# Zea mays LOC100282049 Thylakoid lumenal 19 kDa protein

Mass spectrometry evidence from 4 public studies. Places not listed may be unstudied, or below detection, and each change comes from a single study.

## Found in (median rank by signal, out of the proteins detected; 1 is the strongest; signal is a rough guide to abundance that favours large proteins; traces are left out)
- leaf (Zea mays with Bipolaris maydis)  no. 60 of 680 (1 study)
- leaf  no. 210 of 1500 (2 studies, 170 to 250)

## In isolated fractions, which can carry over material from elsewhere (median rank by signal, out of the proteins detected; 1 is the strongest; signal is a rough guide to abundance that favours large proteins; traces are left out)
- leaf, depleted of abundant proteins  no. 200 of 2100 (1 study)